Cupriavidus necator pyrX Dihydroorotase

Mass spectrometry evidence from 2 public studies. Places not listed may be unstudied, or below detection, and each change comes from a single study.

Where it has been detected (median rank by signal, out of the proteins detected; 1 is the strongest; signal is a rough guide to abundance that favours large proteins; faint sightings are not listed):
  cultured cells | rank 710 of 3100 (2 studies, 420 to 1000)

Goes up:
  dilution rate 0.25 per h vs 0.05 per h, both fructose-limited [Cupriavidus necator H16 cells from substrate-limited chemostats]: 2.6x (n=4)

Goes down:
  5% CO2 vs 0.05% CO2 [Cupriavidus necator H16 strain 2071 autotrophic cultures]: 1.8x (n=3)